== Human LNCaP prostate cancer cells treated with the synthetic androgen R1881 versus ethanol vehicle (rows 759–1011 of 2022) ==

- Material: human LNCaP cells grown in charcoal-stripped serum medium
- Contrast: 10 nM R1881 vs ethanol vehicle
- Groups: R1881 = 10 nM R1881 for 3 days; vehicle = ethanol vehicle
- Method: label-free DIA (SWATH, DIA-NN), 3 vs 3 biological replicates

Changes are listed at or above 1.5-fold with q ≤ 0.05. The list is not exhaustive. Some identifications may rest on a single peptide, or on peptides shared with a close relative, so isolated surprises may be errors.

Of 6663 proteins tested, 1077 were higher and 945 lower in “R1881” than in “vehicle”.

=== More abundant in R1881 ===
ADGRG1 [Q9Y653]: 2.1×, 3/3 agree; TVP23B [Q9NYZ1]: 2.1×, 3/3 agree; PLPP5 [Q8NEB5]: 2.1×, 3/3 agree; ERGIC2 [Q96RQ1]: 2.1×, 3/3 agree; PTPN1 [P18031]: 2.1×, 3/3 agree; VCL [P18206]: 2.1×, 3/3 agree; OTUD7B [Q6GQQ9]: 2.1×, 3/3 agree; OAT [P04181]: 2.1×, 3/3 agree; ACOT9 [Q9Y305]: 2.1×, 3/3 agree; WBP2 [Q969T9]: 2.1×, 3/3 agree; TCEAL3 [Q969E4]: 2.1×, 3/3 agree; INPP5K [Q9BT40]: 2.1×, 3/3 agree; P4HA2 [O15460]: 2.1×, 3/3 agree; PYGM [P11217]: 2.1×, 3/3 agree; BAIAP2L1 [Q9UHR4]: 2.1×, 3/3 agree; MTMR6 [Q9Y217]: 2.1×, 3/3 agree; DERL2 [Q9GZP9]: 2.1×, 3/3 agree; ARF4 [P18085]: 2.1×, 3/3 agree; VAMP8 [Q9BV40]: 2.1×, 3/3 agree; TOM1L2 [Q6ZVM7]: 2.1×, 3/3 agree; STARD3NL [O95772]: 2.1×, 3/3 agree; HM13 [Q8TCT9]: 2.1×, 3/3 agree; GNS [P15586]: 2.1×, 3/3 agree; C6orf132 [Q5T0Z8]: 2.1×, 3/3 agree; SAR1B [Q9Y6B6]: 2.1×, 3/3 agree; PGPEP1 [Q9NXJ5]: 2.1×, 3/3 agree; MPDZ [O75970]: 2.1×, 3/3 agree.
TMEM87B [Q96K49]: 2.1×, 3/3 agree; RGL2 [O15211]: 2.1×, 3/3 agree; SEL1L [Q9UBV2]: 2.1×, 3/3 agree; MPZL3 [Q6UWV2]: 2.1×, 3/3 agree; ZYX [Q15942]: 2.1×, 3/3 agree; NPDC1 [Q9NQX5]: 2.1×, 3/3 agree; DHRS1 [Q96LJ7]: 2.1×, 3/3 agree; SYVN1 [Q86TM6]: 2.1×, 3/3 agree; RAB5A [P20339]: 2.1×, 3/3 agree; PNPLA8 [Q9NP80]: 2×, 3/3 agree; HELZ2 [Q9BYK8]: 2×, 3/3 agree; PNPLA2 [Q96AD5]: 2×, 3/3 agree; CREB3L4 [Q8TEY5]: 2×, 3/3 agree; SYNGR2 [O43760]: 2×, 3/3 agree; FKBP2 [P26885]: 2×, 3/3 agree; FAT1 [Q14517]: 2×, 3/3 agree; ARID5B [Q14865]: 2×, 3/3 agree; FAM83F [Q8NEG4]: 2×, 3/3 agree; SLC30A4 [O14863]: 2×, 3/3 agree; P4HB [P07237]: 2×, 3/3 agree; CRACR2B [Q8N4Y2]: 2×, 3/3 agree; ARL8B [Q9NVJ2]: 2×, 3/3 agree; TMED5 [Q9Y3A6]: 2×, 3/3 agree; TMEM14C [Q9P0S9]: 2×, 3/3 agree; ARHGEF37 [A1IGU5]: 2×, 3/3 agree; ADD2 [P35612]: 2×, 3/3 agree; QPCTL [Q9NXS2]: 2×, 3/3 agree.
GOLM1 [Q8NBJ4]: 2×, 3/3 agree; SCYL1 [Q96KG9]: 2×, 3/3 agree; EZR [P15311]: 2×, 3/3 agree; WWC1 [Q8IX03]: 2×, 3/3 agree; SH3D19 [Q5HYK7]: 2×, 3/3 agree; ULBP2 [Q9BZM5]: 2×, 3/3 agree; SQLE [Q14534]: 2×, 3/3 agree; DHRSX [Q8N5I4]: 2×, 3/3 agree; DNAJC3 [Q13217]: 2×, 3/3 agree; WDR1 [O75083]: 2×, 3/3 agree; SEC24A [O95486]: 2×, 3/3 agree; PDIA5 [Q14554]: 2×, 3/3 agree; TANGO2 [Q6ICL3]: 2×, 3/3 agree; CTTN [Q14247]: 2×, 3/3 agree; PROSER2 [Q86WR7]: 2×, 3/3 agree; SOAT1 [P35610]: 2×, 3/3 agree; NANS [Q9NR45]: 2×, 3/3 agree; TPRN [Q4KMQ1]: 2×, 3/3 agree; EPHX2 [P34913]: 2×, 3/3 agree; CRLS1 [Q9UJA2]: 2×, 3/3 agree; ADPGK [Q9BRR6]: 2×, 3/3 agree; MTMR9 [Q96QG7]: 2×, 3/3 agree; STBD1 [O95210]: 2×, 3/3 agree; ENTPD4 [Q9Y227]: 2×, 2/2 agree; RETREG2 [Q8NC44]: 2×, 3/3 agree; FAM234B [A2RU67]: 2×, 3/3 agree; CAP1 [Q01518]: 2×, 3/3 agree.
ME1 [P48163]: 2×, 3/3 agree; DNM2 [P50570]: 2×, 3/3 agree; VAMP3 [Q15836]: 2×, 3/3 agree; SYTL1 [Q8IYJ3]: 2×, 3/3 agree; GMPPA [Q96IJ6]: 2×, 3/3 agree; VCX/VCX3B/VCX2/… [Q9H320]: 2×, 2/2 agree; PPM1L [Q5SGD2]: 2×, 3/3 agree; ARL1 [P40616]: 2×, 3/3 agree; LPIN1 [Q14693]: 2×, 3/3 agree; NAAA [Q02083]: 2×, 3/3 agree; LMAN2 [Q12907]: 2×, 3/3 agree; TXNDC16 [Q9P2K2]: 2×, 3/3 agree; GALNT11 [Q8NCW6]: 2×, 3/3 agree; MFSD6 [Q6ZSS7]: 2×, 3/3 agree; CAPZA2 [P47755]: 2×, 3/3 agree; SCAMP2 [O15127]: 2×, 3/3 agree; GABARAPL2 [P60520]: 2×, 3/3 agree; AASS [Q9UDR5]: 2×, 3/3 agree; FAM3A [P98173]: 2×, 3/3 agree; RABEP2 [Q9H5N1]: 2×, 3/3 agree; CTBS [Q01459]: 2×, 3/3 agree; PIP4P1 [Q86T03]: 2×, 3/3 agree; GOLGA5 [Q8TBA6]: 2×, 3/3 agree; SURF4 [O15260]: 2×, 3/3 agree; RAB2A [P61019]: 2×, 3/3 agree; LPP [Q93052]: 2×, 3/3 agree; SEC22B [O75396]: 2×, 3/3 agree.
RAB6D/RAB6C [Q53S08]: 2×, 3/3 agree; FGGY [Q96C11]: 1.9×, 3/3 agree; GPR107 [Q5VW38]: 1.9×, 3/3 agree; OSBPL2 [Q9H1P3]: 1.9×, 3/3 agree; SSR4 [P51571]: 1.9×, 3/3 agree; SGPP1 [Q9BX95]: 1.9×, 3/3 agree; SLC33A1 [O00400]: 1.9×, 3/3 agree; VPS25 [Q9BRG1]: 1.9×, 3/3 agree; RAB27A [P51159]: 1.9×, 3/3 agree; ATP6V1C1 [P21283]: 1.9×, 3/3 agree; TPM4 [P67936]: 1.9×, 3/3 agree; PARP4 [Q9UKK3]: 1.9×, 3/3 agree; CPEB4 [Q17RY0]: 1.9×, 3/3 agree; SHROOM3 [Q8TF72]: 1.9×, 3/3 agree; SERINC1 [Q9NRX5]: 1.9×, 3/3 agree; ASAH1 [Q13510]: 1.9×, 3/3 agree; GALK2 [Q01415]: 1.9×, 3/3 agree; CALU [O43852]: 1.9×, 3/3 agree.

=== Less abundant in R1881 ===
MLH1 [P40692]: 1.9×, 3/3 agree; MDN1 [Q9NU22]: 1.9×, 3/3 agree; FUS [P35637]: 1.9×, 3/3 agree; POLR2I [P36954]: 1.9×, 3/3 agree; UTP25 [Q68CQ4]: 1.9×, 3/3 agree; PPAT [Q06203]: 1.9×, 3/3 agree; MRGBP [Q9NV56]: 1.9×, 3/3 agree; MAP2K6 [P52564]: 1.9×, 3/3 agree; ERCC1 [P07992]: 1.9×, 3/3 agree; FBRSL1 [Q9HCM7]: 1.9×, 3/3 agree; TWNK [Q96RR1]: 1.9×, 3/3 agree; ADD3 [Q9UEY8]: 1.9×, 3/3 agree; MYO19 [Q96H55]: 1.9×, 3/3 agree; RPA1 [P27694]: 1.9×, 3/3 agree.
TMT1A [Q9H8H3]: 1.9×, 3/3 agree; ANKRD22 [Q5VYY1]: 1.9×, 2/2 agree; AGA [P20933]: 1.9×, 3/3 agree; ITGA2 [P17301]: 1.9×, 3/3 agree; MAP4K4 [O95819]: 1.9×, 3/3 agree; H1-5 [P16401]: 1.9×, 3/3 agree; NECTIN4 [Q96NY8]: 1.9×, 3/3 agree; NOTCH1 [P46531]: 1.9×, 3/3 agree; RXRB [P28702]: 1.9×, 3/3 agree; LBR [Q14739]: 1.9×, 3/3 agree; INTS14 [Q96SY0]: 1.9×, 3/3 agree; LDB1 [Q86U70]: 1.9×, 3/3 agree; MAP1A [P78559]: 1.9×, 3/3 agree; MMTAG2 [Q9BU76]: 1.9×, 3/3 agree.
MEN1 [O00255]: 1.9×, 3/3 agree; H1-4 [P10412]: 1.9×, 3/3 agree; FBXL17 [Q9UF56]: 1.9×, 3/3 agree; FAM76B [Q5HYJ3]: 1.9×, 3/3 agree; NAP1L1 [P55209]: 1.9×, 3/3 agree; DSN1 [Q9H410]: 1.9×, 3/3 agree; NOL11 [Q9H8H0]: 1.9×, 3/3 agree; POLR1H [Q9P1U0]: 1.9×, 3/3 agree; MANEA [Q5SRI9]: 1.9×, 3/3 agree; URB2 [Q14146]: 1.9×, 3/3 agree; NEDD1 [Q8NHV4]: 1.9×, 3/3 agree; SLC16A1 [P53985]: 1.9×, 3/3 agree; MACROD1 [Q9BQ69]: 1.9×, 3/3 agree; FAM241A [Q8N8J7]: 1.9×, 3/3 agree.
SUZ12 [Q15022]: 1.9×, 3/3 agree; TSEN2 [Q8NCE0]: 1.9×, 3/3 agree; NAA40 [Q86UY6]: 1.9×, 3/3 agree; TAF6L [Q9Y6J9]: 1.9×, 3/3 agree; CDYL [Q9Y232]: 1.9×, 3/3 agree; NCAPD3 [P42695]: 1.9×, 3/3 agree; TMEM65 [Q6PI78]: 1.9×, 3/3 agree; TAF9 [Q16594]: 1.9×, 3/3 agree; SENP1 [Q9P0U3]: 1.9×, 2/2 agree; NBN [O60934]: 1.9×, 3/3 agree; GTF3C4 [Q9UKN8]: 1.9×, 3/3 agree; CLNS1A [P54105]: 1.9×, 3/3 agree; UTP4 [Q969X6]: 1.9×, 3/3 agree; ARHGAP18 [Q8N392]: 1.9×, 3/3 agree.
SLC25A19 [Q9HC21]: 1.9×, 3/3 agree; SESN2 [P58004]: 1.9×, 3/3 agree; MAGEA6 [P43360]: 1.9×, 3/3 agree; DDX51 [Q8N8A6]: 1.9×, 3/3 agree; RRN3 [Q9NYV6]: 1.9×, 3/3 agree; RIOK1 [Q9BRS2]: 1.9×, 3/3 agree; COQ8A [Q8NI60]: 1.9×, 3/3 agree; PRELID1 [Q9Y255]: 1.9×, 3/3 agree; BAZ1B [Q9UIG0]: 1.9×, 3/3 agree; ORC4 [O43929]: 1.9×, 3/3 agree; CACYBP [Q9HB71]: 1.9×, 3/3 agree; WDR54 [Q9H977]: 1.9×, 3/3 agree; NOLC1 [Q14978]: 1.9×, 3/3 agree; DCTPP1 [Q9H773]: 1.8×, 3/3 agree.
LMNB1 [P20700]: 1.8×, 3/3 agree; ISG20L2 [Q9H9L3]: 1.8×, 3/3 agree; NEIL2 [Q969S2]: 1.8×, 3/3 agree; NFIA [Q12857]: 1.8×, 3/3 agree; RIPOR1 [Q6ZS17]: 1.8×, 3/3 agree; XPC [Q01831]: 1.8×, 3/3 agree; PALS2 [Q9NZW5]: 1.8×, 3/3 agree; NGDN [Q8NEJ9]: 1.8×, 3/3 agree; ZNF732 [B4DXR9]: 1.8×, 3/3 agree; HEATR1 [Q9H583]: 1.8×, 3/3 agree; PARP1 [P09874]: 1.8×, 3/3 agree; PMS2 [P54278]: 1.8×, 3/3 agree; CDK13 [Q14004]: 1.8×, 3/3 agree; NOC4L [Q9BVI4]: 1.8×, 3/3 agree.
MBIP [Q9NS73]: 1.8×, 3/3 agree; DHX36 [Q9H2U1]: 1.8×, 3/3 agree; EXOSC3 [Q9NQT5]: 1.8×, 3/3 agree; MMACHC [Q9Y4U1]: 1.8×, 3/3 agree; CDK2 [P24941]: 1.8×, 3/3 agree; EPHB3 [P54753]: 1.8×, 2/2 agree; DNAAF5 [Q86Y56]: 1.8×, 3/3 agree; FAM117B [Q6P1L5]: 1.8×, 3/3 agree; CSE1L [P55060]: 1.8×, 3/3 agree; STRBP [Q96SI9]: 1.8×, 3/3 agree; AATF [Q9NY61]: 1.8×, 3/3 agree; SETDB1 [Q15047]: 1.8×, 3/3 agree; PAGE1 [O75459]: 1.8×, 3/3 agree; HSPA12A [O43301]: 1.8×, 3/3 agree.
REPIN1 [Q9BWE0]: 1.8×, 3/3 agree; PDCD11 [Q14690]: 1.8×, 3/3 agree; EZH2 [Q15910]: 1.8×, 3/3 agree; HMCES [Q96FZ2]: 1.8×, 3/3 agree; EAPP [Q56P03]: 1.8×, 3/3 agree; STK33 [Q9BYT3]: 1.8×, 2/2 agree; BOP1 [Q14137]: 1.8×, 3/3 agree; NDN [Q99608]: 1.8×, 3/3 agree; CDC123 [O75794]: 1.8×, 3/3 agree; C3orf38 [Q5JPI3]: 1.8×, 3/3 agree; DPYSL3 [Q14195]: 1.8×, 3/3 agree; PWP2 [Q15269]: 1.8×, 3/3 agree; UCK2 [Q9BZX2]: 1.8×, 3/3 agree; FTL [P02792]: 1.8×, 3/3 agree.
CENPC [Q03188]: 1.8×, 3/3 agree; EXOSC10 [Q01780]: 1.8×, 3/3 agree; JPT1 [Q9UK76]: 1.8×, 3/3 agree; CEBPB [P17676]: 1.8×, 3/3 agree; NOP14 [P78316]: 1.8×, 3/3 agree; WDR5 [P61964]: 1.8×, 3/3 agree; DMAC1 [Q96GE9]: 1.8×, 3/3 agree; PTMA [P06454]: 1.8×, 3/3 agree; CADM4 [Q8NFZ8]: 1.8×, 3/3 agree; MBTD1 [Q05BQ5]: 1.8×, 3/3 agree; TSEN15 [Q8WW01]: 1.8×, 3/3 agree; LRRC20 [Q8TCA0]: 1.8×, 3/3 agree; EHMT2 [Q96KQ7]: 1.8×, 3/3 agree; KDM1B [Q8NB78]: 1.8×, 3/3 agree.
ITGA6 [P23229]: 1.8×, 3/3 agree.